**TG 15:0_18:3_18:3**

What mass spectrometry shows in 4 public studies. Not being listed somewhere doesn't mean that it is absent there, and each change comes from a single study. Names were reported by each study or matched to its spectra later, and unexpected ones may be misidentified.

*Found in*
bulb (Allium sativum) [1 study]
aerial parts (Arabidopsis thaliana) [1 study]
skeletal muscle (Danio rerio) [1 study]
fruit (Fragaria x ananassa) [1 study]
liver (Mus musculus) [1 study]
leaf (Ocimum basilicum) [1 study]
aerial parts (Oryza sativa) [1 study]
fruit (Solanum lycopersicum) [1 study]
aerial parts (Solanum melongena) [1 study]